SFN Stratifin in Sus scrofa [F1STR9]

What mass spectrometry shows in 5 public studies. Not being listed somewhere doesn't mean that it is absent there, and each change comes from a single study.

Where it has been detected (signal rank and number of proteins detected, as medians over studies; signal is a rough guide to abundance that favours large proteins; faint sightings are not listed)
* pancreatic ductal organoids | rank 140 of 8300 (1 study)
* bladder urothelium | rank 58 of 490 (1 study)
* anterior pituitary cells | rank 680 of 6400 (1 study)
* granulosa cells | rank 1900 of 3100 (1 study)

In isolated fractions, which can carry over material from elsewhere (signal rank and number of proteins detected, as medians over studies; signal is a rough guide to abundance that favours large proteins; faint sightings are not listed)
* liver, cytosol | rank 190 of 1300 (1 study)